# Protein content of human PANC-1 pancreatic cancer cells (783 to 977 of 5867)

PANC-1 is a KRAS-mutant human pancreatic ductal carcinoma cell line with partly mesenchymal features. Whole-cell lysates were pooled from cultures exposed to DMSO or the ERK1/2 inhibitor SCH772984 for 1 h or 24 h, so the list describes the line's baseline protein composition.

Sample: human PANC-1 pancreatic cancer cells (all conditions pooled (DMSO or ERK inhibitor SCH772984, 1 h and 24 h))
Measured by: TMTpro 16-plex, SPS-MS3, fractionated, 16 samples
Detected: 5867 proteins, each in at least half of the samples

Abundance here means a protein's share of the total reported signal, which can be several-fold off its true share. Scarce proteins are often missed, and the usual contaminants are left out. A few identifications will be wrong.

| rank | gene name | protein | amount (%) |
| --- | --- | --- | --- |
| 783 | PSMA2 | Proteasome subunit alpha type-2 | 0.022 |
| 784 | DOCK7 | Dedicator of cytokinesis protein 7 | 0.022 |
| 785 | PNPT1 | Polyribonucleotide nucleotidyltransferase 1, mitochondrial | 0.022 |
| 786 | RAD23B | UV excision repair protein RAD23 homolog B | 0.022 |
| 787 | SMARCA5 | SWI/SNF-related matrix-associated actin-dependent regulator of chromatin subfamily A member 5 | 0.022 |
| 788 | UNC45A | Protein unc-45 homolog A | 0.022 |
| 789 | ATOX1 | Copper transport protein ATOX1 | 0.022 |
| 790 | TJP2 | Tight junction protein 2 | 0.022 |
| 791 | POLR2A | DNA-directed RNA polymerase II subunit RPB1 | 0.022 |
| 792 | LGALS3 | Galectin-3 | 0.022 |
| 793 | USP39 | Ubiquitin carboxyl-terminal hydrolase 39 | 0.022 |
| 794 | PRKAR2A | cAMP-dependent protein kinase type II-alpha regulatory subunit | 0.022 |
| 795 | ADA | Adenosine deaminase | 0.022 |
| 796 | XPOT | Exportin-T | 0.022 |
| 797 | NPLOC4 | Nuclear protein localization protein 4 homolog | 0.022 |
| 798 | MOGS | Mannosyl-oligosaccharide glucosidase | 0.022 |
| 799 | NUDT21 | Cleavage and polyadenylation specificity factor subunit 5 | 0.022 |
| 800 | ILK | Scaffold protein ILK | 0.022 |
| 801 | ARPC3 | Actin-related protein 2/3 complex subunit 3 | 0.022 |
| 802 | UBQLN1 | Ubiquilin-1 | 0.022 |
| 803 | DBNL | Drebrin-like protein | 0.022 |
| 804 | INF2 | Inverted formin-2 | 0.022 |
| 805 | MSH6 | DNA mismatch repair protein Msh6 | 0.022 |
| 806 | EEF1A2 | Elongation factor 1-alpha 2 | 0.021 |
| 807 | DDX18 | ATP-dependent RNA helicase DDX18 | 0.021 |
| 808 | SCFD1 | Sec1 family domain-containing protein 1 | 0.021 |
| 809 | TGOLN2 | Trans-Golgi network integral membrane protein 2 | 0.021 |
| 810 | TJP1 | Tight junction protein 1 | 0.021 |
| 811 | RAB3GAP2 | Rab3 GTPase-activating protein non-catalytic subunit | 0.021 |
| 812 | ERO1A | ERO1-like protein alpha | 0.021 |
| 813 | RAB11A | Ras-related protein Rab-11A | 0.021 |
| 814 | FEN1 | Flap endonuclease 1 | 0.021 |
| 815 | CYRIB | CYFIP-related Rac1 interactor B | 0.021 |
| 816 | MCTS1 | Malignant T-cell-amplified sequence 1 | 0.021 |
| 817 | AFG3L2 | Mitochondrial inner membrane m-AAA protease component AFG3L2 | 0.021 |
| 818 | UFD1 | Ubiquitin recognition factor in ER-associated degradation protein 1 | 0.021 |
| 819 | PKN2 | Serine/threonine-protein kinase N2 | 0.021 |
| 820 | SARS2 | Serine--tRNA ligase, mitochondrial | 0.021 |
| 821 | DUT | Deoxyuridine 5'-triphosphate nucleotidohydrolase, mitochondrial | 0.021 |
| 822 | SHTN1 | Shootin-1 | 0.021 |
| 823 | DNAJC9 | DnaJ homolog subfamily C member 9 | 0.021 |
| 824 | ACOT9 | Acyl-coenzyme A thioesterase 9, mitochondrial | 0.021 |
| 825 | CD2AP | CD2-associated protein | 0.021 |
| 826 | ACTG1 | Actin, cytoplasmic 2 | 0.021 |
| 827 | UBXN1 | UBX domain-containing protein 1 | 0.021 |
| 828 | AKR1A1 | Aldo-keto reductase family 1 member A1 | 0.021 |
| 829 | NUP153 | Nuclear pore complex protein Nup153 | 0.021 |
| 830 | UACA | Uveal autoantigen with coiled-coil domains and ankyrin repeats | 0.021 |
| 831 | ATXN2L | Ataxin-2-like protein | 0.021 |
| 832 | MFGE8 | Lactadherin | 0.021 |
| 833 | KIF1A | Kinesin-like protein KIF1A | 0.021 |
| 834 | PAF1 | RNA polymerase II-associated factor 1 homolog | 0.021 |
| 835 | LACTB2 | Endoribonuclease LACTB2 | 0.021 |
| 836 | NDUFS3 | NADH dehydrogenase [ubiquinone] iron-sulfur protein 3, mitochondrial | 0.021 |
| 837 | SVIL | Supervillin | 0.021 |
| 838 | PTPN11 | Tyrosine-protein phosphatase non-receptor type 11 | 0.021 |
| 839 | RO60 | RNA-binding protein RO60 | 0.021 |
| 840 | S100A10 | Protein S100-A10 | 0.021 |
| 841 | NRDC | Nardilysin | 0.02 |
| 842 | RPL14 | Large ribosomal subunit protein eL14 | 0.02 |
| 843 | DYNC1I2 | Cytoplasmic dynein 1 intermediate chain 2 | 0.02 |
| 844 | TRIO | Triple functional domain protein | 0.02 |
| 845 | SEC23IP | SEC23-interacting protein | 0.02 |
| 846 | HP1BP3 | Heterochromatin protein 1-binding protein 3 | 0.02 |
| 847 | PSMD12 | 26S proteasome non-ATPase regulatory subunit 12 | 0.02 |
| 848 | RPS6KA1 | Ribosomal protein S6 kinase alpha-1 | 0.02 |
| 849 | PFAS | Phosphoribosylformylglycinamidine synthase | 0.02 |
| 850 | STOML2 | Stomatin-like protein 2, mitochondrial | 0.02 |
| 851 | XPO5 | Exportin-5 | 0.02 |
| 852 | USP24 | Ubiquitin carboxyl-terminal hydrolase 24 | 0.02 |
| 853 | SRP14 | Signal recognition particle 14 kDa protein | 0.02 |
| 854 | CRYBG1 | Beta/gamma crystallin domain-containing protein 1 | 0.02 |
| 855 | UBTF | Nucleolar transcription factor 1 | 0.02 |
| 856 | GALNT7 | N-acetylgalactosaminyltransferase 7 | 0.02 |
| 857 | ERH | Enhancer of rudimentary homolog | 0.02 |
| 858 | AIMP1 | Aminoacyl tRNA synthase complex-interacting multifunctional protein 1 | 0.02 |
| 859 | TXLNA | Alpha-taxilin | 0.02 |
| 860 | NT5E | 5'-nucleotidase | 0.02 |
| 861 | EXOSC3 | Exosome complex component RRP40 | 0.02 |
| 862 | GLO1 | Lactoylglutathione lyase | 0.02 |
| 863 | SUCLA2 | Succinate--CoA ligase [ADP-forming] subunit beta, mitochondrial | 0.02 |
| 864 | GLS | Glutaminase kidney isoform, mitochondrial | 0.02 |
| 865 | KIF11 | Kinesin-like protein KIF11 | 0.02 |
| 866 | UTP20 | Small subunit processome component 20 homolog | 0.02 |
| 867 | MYO1B | Unconventional myosin-Ib | 0.02 |
| 868 | COX6B1 | Cytochrome c oxidase subunit 6B1 | 0.02 |
| 869 | YLPM1 | YLP motif-containing protein 1 | 0.02 |
| 870 | GRPEL1 | GrpE protein homolog 1, mitochondrial | 0.02 |
| 871 | HMGB3 | High mobility group protein B3 | 0.02 |
| 872 | NUP214 | Nuclear pore complex protein Nup214 | 0.02 |
| 873 | CCAR1 | Cell division cycle and apoptosis regulator protein 1 | 0.02 |
| 874 | STUB1 | E3 ubiquitin-protein ligase CHIP | 0.02 |
| 875 | SH3BGRL3 | SH3 domain-binding glutamic acid-rich-like protein 3 | 0.02 |
| 876 | TBCB | Tubulin-folding cofactor B | 0.02 |
| 877 | ACAD9 | Complex I assembly factor ACAD9, mitochondrial | 0.02 |
| 878 | NDRG3 | Protein NDRG3 | 0.02 |
| 879 | CUL3 | Cullin-3 | 0.02 |
| 880 | APRT | Adenine phosphoribosyltransferase | 0.02 |
| 881 | PRKAR1A | cAMP-dependent protein kinase type I-alpha regulatory subunit | 0.02 |
| 882 | POFUT1 | GDP-fucose protein O-fucosyltransferase 1 | 0.019 |
| 883 | ACADM | Medium-chain specific acyl-CoA dehydrogenase, mitochondrial | 0.019 |
| 884 | GOLGA3 | Golgin subfamily A member 3 | 0.019 |
| 885 | BAG6 | Large proline-rich protein BAG6 | 0.019 |
| 886 | DLST | Dihydrolipoyllysine-residue succinyltransferase component of 2-oxoglutarate dehydrogenase complex, mitochondrial | 0.019 |
| 887 | TWF1 | Twinfilin-1 | 0.019 |
| 888 | AKAP13 | A-kinase anchor protein 13 | 0.019 |
| 889 | IDH3B | Isocitrate dehydrogenase [NAD] subunit beta, mitochondrial | 0.019 |
| 890 | ARHGAP29 | Rho GTPase-activating protein 29 | 0.019 |
| 891 | RALY | RNA-binding protein Raly | 0.019 |
| 892 | BCCIP | BRCA2 and CDKN1A-interacting protein | 0.019 |
| 893 | SLC25A1 | Tricarboxylate transport protein, mitochondrial | 0.019 |
| 894 | CBX3 | Chromobox protein homolog 3 | 0.019 |
| 895 | SNX5 | Sorting nexin-5 | 0.019 |
| 896 | SBDS | Ribosome maturation protein SBDS | 0.019 |
| 897 | PPP6R3 | Serine/threonine-protein phosphatase 6 regulatory subunit 3 | 0.019 |
| 898 | SRM | Spermidine synthase | 0.019 |
| 899 | SPTLC1 | Serine palmitoyltransferase 1 | 0.019 |
| 900 | CCDC6 | Coiled-coil domain-containing protein 6 | 0.019 |
| 901 | WFS1 | Wolframin | 0.019 |
| 902 | RBM25 | RNA-binding protein 25 | 0.019 |
| 903 | ARHGAP1 | Rho GTPase-activating protein 1 | 0.019 |
| 904 | PTRH2 | Peptidyl-tRNA hydrolase 2, mitochondrial | 0.019 |
| 905 | TOMM40 | Mitochondrial import receptor subunit TOM40 homolog | 0.019 |
| 906 | PRPS2 | Ribose-phosphate pyrophosphokinase 2 | 0.019 |
| 907 | DNAJC13 | DnaJ homolog subfamily C member 13 | 0.019 |
| 908 | PDLIM5 | PDZ and LIM domain protein 5 | 0.019 |
| 909 | SF1 | Splicing factor 1 | 0.019 |
| 910 | METAP1 | Methionine aminopeptidase 1 | 0.019 |
| 911 | MTHFD2 | Bifunctional methylenetetrahydrofolate dehydrogenase/cyclohydrolase, mitochondrial | 0.019 |
| 912 | MRE11 | Double-strand break repair protein MRE11 | 0.019 |
| 913 | API5 | Apoptosis inhibitor 5 | 0.019 |
| 914 | SMARCA1 | SWI/SNF-related matrix-associated actin-dependent regulator of chromatin subfamily A member 1 | 0.019 |
| 915 | AK2 | Adenylate kinase 2, mitochondrial | 0.019 |
| 916 | SMU1 | WD40 repeat-containing protein SMU1 | 0.019 |
| 917 | TMX1 | Thioredoxin-related transmembrane protein 1 | 0.019 |
| 918 | SYNE2 | Nesprin-2 | 0.019 |
| 919 | MIA3 | Transport and Golgi organization protein 1 homolog | 0.019 |
| 920 | LETM1 | Mitochondrial proton/calcium exchanger protein | 0.019 |
| 921 | RAB6A | Ras-related protein Rab-6A | 0.019 |
| 922 | NDUFA9 | NADH dehydrogenase [ubiquinone] 1 alpha subcomplex subunit 9, mitochondrial | 0.019 |
| 923 | RPS7 | Small ribosomal subunit protein eS7 | 0.019 |
| 924 | GTPBP4 | GTP-binding protein 4 | 0.019 |
| 925 | PRPF19 | Pre-mRNA-processing factor 19 | 0.019 |
| 926 | CLASP1 | CLIP-associating protein 1 | 0.019 |
| 927 | EIF4A3 | Eukaryotic initiation factor 4A-III | 0.019 |
| 928 | JPT1 | Jupiter microtubule associated homolog 1 | 0.019 |
| 929 | SMCHD1 | Structural maintenance of chromosomes flexible hinge domain-containing protein 1 | 0.019 |
| 930 | RPS15 | Small ribosomal subunit protein uS19 | 0.019 |
| 931 | TUBB6 | Tubulin beta-6 chain | 0.019 |
| 932 | CLPX | ATP-dependent clpX-like chaperone, mitochondrial | 0.019 |
| 933 | UQCRC2 | Cytochrome b-c1 complex subunit 2, mitochondrial | 0.019 |
| 934 | TMEM43 | Transmembrane protein 43 | 0.019 |
| 935 | SHMT2 | Serine hydroxymethyltransferase, mitochondrial | 0.019 |
| 936 | NUP133 | Nuclear pore complex protein Nup133 | 0.018 |
| 937 | EIF3J | Eukaryotic translation initiation factor 3 subunit J | 0.018 |
| 938 | UTP14A | U3 small nucleolar RNA-associated protein 14 homolog A | 0.018 |
| 939 | ATP5IF1 | ATPase inhibitor, mitochondrial | 0.018 |
| 940 | HMGN2 | Non-histone chromosomal protein HMG-17 | 0.018 |
| 941 | TUBA1A/TUBA3D/TUBA3C/… | Tubulin alpha-1A chain | 0.018 |
| 942 | MCM7 | DNA replication licensing factor MCM7 | 0.018 |
| 943 | PSMA3 | Proteasome subunit alpha type-3 | 0.018 |
| 944 | TOP1 | DNA topoisomerase 1 | 0.018 |
| 945 | RPS15A | Small ribosomal subunit protein uS8 | 0.018 |
| 946 | TM9SF2 | Transmembrane 9 superfamily member 2 | 0.018 |
| 947 | BTF3L4 | Transcription factor BTF3 homolog 4 | 0.018 |
| 948 | TOR1AIP1 | Torsin-1A-interacting protein 1 | 0.018 |
| 949 | SPATS2L | SPATS2-like protein | 0.018 |
| 950 | DENR | Density-regulated protein | 0.018 |
| 951 | PRRC2A | Protein PRRC2A | 0.018 |
| 952 | MTDH | Protein LYRIC | 0.018 |
| 953 | ESF1 | ESF1 homolog | 0.018 |
| 954 | IL18 | Interleukin-18 | 0.018 |
| 955 | BAIAP2L1 | BAR/IMD domain-containing adapter protein 2-like 1 | 0.018 |
| 956 | DECR1 | 2,4-dienoyl-CoA reductase [(3E)-enoyl-CoA-producing], mitochondrial | 0.018 |
| 957 | CMBL | Carboxymethylenebutenolidase homolog | 0.018 |
| 958 | RPL22 | Large ribosomal subunit protein eL22 | 0.018 |
| 959 | HNRNPH3 | Heterogeneous nuclear ribonucleoprotein H3 | 0.018 |
| 960 | TIMM44 | Mitochondrial import inner membrane translocase subunit TIM44 | 0.018 |
| 961 | SH3BGRL | Adapter SH3BGRL | 0.018 |
| 962 | TPD52 | Tumor protein D52 | 0.018 |
| 963 | PYCR2 | Pyrroline-5-carboxylate reductase 2 | 0.018 |
| 964 | DDX23 | Probable ATP-dependent RNA helicase DDX23 | 0.018 |
| 965 | CUL5 | Cullin-5 | 0.018 |
| 966 | ACTL6A | Actin-like protein 6A | 0.018 |
| 967 | SNX2 | Sorting nexin-2 | 0.018 |
| 968 | DAP3 | Small ribosomal subunit protein mS29 | 0.018 |
| 969 | ADSL | Adenylosuccinate lyase | 0.018 |
| 970 | BAZ1B | Tyrosine-protein kinase BAZ1B | 0.018 |
| 971 | SLIRP | SRA stem-loop-interacting RNA-binding protein, mitochondrial | 0.018 |
| 972 | MYDGF | Myeloid-derived growth factor | 0.018 |
| 973 | DNAJB11 | DnaJ homolog subfamily B member 11 | 0.018 |
| 974 | DDX50 | ATP-dependent RNA helicase DDX50 | 0.018 |
| 975 | MDN1 | Midasin | 0.018 |
| 976 | ATP6V1C1 | V-type proton ATPase subunit C 1 | 0.018 |
| 977 | SART1 | U4/U6.U5 tri-snRNP-associated protein 1 | 0.018 |